== Lipids in human serous cystadenoma pancreatic cyst fluid (lipidomics, negative mode) ==

Fluid from resected pancreatic serous cystadenomas was analysed by reversed-phase LC-MS lipidomics in negative ion mode. This mode favours free fatty acids and acidic or ethanolamine-containing phospholipids such as PE, PS, PI and PG.

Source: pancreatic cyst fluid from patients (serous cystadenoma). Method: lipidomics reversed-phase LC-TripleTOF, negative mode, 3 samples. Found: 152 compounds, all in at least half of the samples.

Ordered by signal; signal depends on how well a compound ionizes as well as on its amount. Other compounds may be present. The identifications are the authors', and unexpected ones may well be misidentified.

1. FA 18:0
2. FA 16:0
3. FA 18:1
4. FA 18:2
5. Arachidonic acid
6. FA 20:0
7. FA 22:0
8. FA 20:1
9. PS 34:0
10. FA 20:2
11. FA 24:0
12. FA 22:1
13. Cer 18:1;O2/16:0
14. FA 24:1
15. PE P-38:4
16. CerP 35:1
17. PE P-34:1
18. PC 34:1
19. FA 22:3
20. PG 36:0
21. PE 36:0
22. PC 32:0
23. PC 36:2
24. FA 22:2
25. PE P-36:4
26. Cer 18:1;O2/24:0
27. Cer 18:1;O2/24:1
28. PC 34:2
29. PE P-36:2
30. PE 36:1
31. PS 36:1
32. PE P-40:4
33. PC 36:0
34. PE P-36:1
35. PG 34:1
36. PI 38:4
37. PE P-38:5
38. PE 38:4
39. FA 24:2
40. PG 33:0
41. PE 38:6
42. PE 38:5
43. PE 34:1
44. PE P-40:6
45. PC 38:4
46. PI 36:2
47. PE P-34:0
48. CerP 34:1
49. PC 36:1
50. PG 36:2
51. PC 36:3
52. PE P-40:5
53. PE P-38:3
54. LPE 18:0
55. PE 35:0
56. PE 36:2
57. PG 32:0
58. PI 36:1
59. PE P-18:0 or LPE 18:1
60. PE P-36:3
61. Cer 18:0;O2/16:0
62. Cer 18:1;O2/12:0
63. PC 38:3
64. PE 34:2
65. PE P-36:0
66. PS 38:1
67. PC 40:6
68. PC 36:4
69. PE P-38:6
70. PE 37:4
71. PE 38:0
72. PE 38:3
73. LPE 16:0
74. FA 24:3
75. PE 34:3
76. PC 38:2
77. PE P-32:0
78. PE 33:0
79. PE 36:4
80. PE 40:2
81. PC 40:5
82. PE 40:6
83. PE P-34:2
84. PE 34:0
85. PS 36:0: found in 2 of 3
86. PG 36:3
87. PE P-38:2
88. PC 38:5
89. PC 38:6
90. PI 34:2
91. PE P-36:5
92. PA 34:1
93. PC 40:4: found in 2 of 3
94. PE 36:3
95. PE 40:4: found in 2 of 3
96. PS 36:2
97. PI 38:5
98. PC 35:2: found in 2 of 3
99. PS 40:2
100. PE P-38:1
101. PI 36:4
102. PE 32:1
103. PS 39:1
104. PS 38:3
105. PE 35:4
106. PA 34:2: found in 2 of 3
107. PE 40:5
108. PA 38:5
109. CerP 34:2
110. PE 38:2
111. PC 33:1: found in 2 of 3
112. PG 40:5
113. PC 32:2
114. PE 35:2
115. LPE 20:4
116. PE P-32:1
117. PC 40:7: found in 2 of 3
118. PE 33:1
119. PC 35:4
120. PG 40:7
121. PE 36:5
122. CerP 32:1
123. LPE 22:6
124. CerP 34:0
125. PE 40:7: found in 2 of 3
126. PE P-42:5
127. PC 37:3
128. PG 34:2
129. PC 33:2
130. LPE 20:3
131. LPE 22:4
132. PC 37:4
133. PG 38:5: found in 2 of 3
134. PE 33:2
135. LPE 18:2: found in 2 of 3
136. PE P-33:1
137. PE 32:0
138. CerP 33:1
139. LPE 16:1
140. PC 35:3
141. PG 35:2: found in 2 of 3
142. LPE 22:5: found in 2 of 3
143. PC 34:4: found in 2 of 3
144. PC 36:5: found in 2 of 3
145. PE P-42:4
146. PG 38:4: found in 2 of 3
147. LPE 20:5: found in 2 of 3
148. PE 30:0
149. PE 40:8: found in 2 of 3
150. PE P-42:6: found in 2 of 3
151. PE P-34:3: found in 2 of 3
152. PE 32:2: found in 2 of 3

Saturated and monounsaturated free fatty acids, especially stearic (18:0), palmitic (16:0) and oleic (18:1), give by far the strongest signals, with phospholipids and ceramides much lower. Ether-linked ethanolamine plasmalogens (PE P-) are numerous among the phospholipids.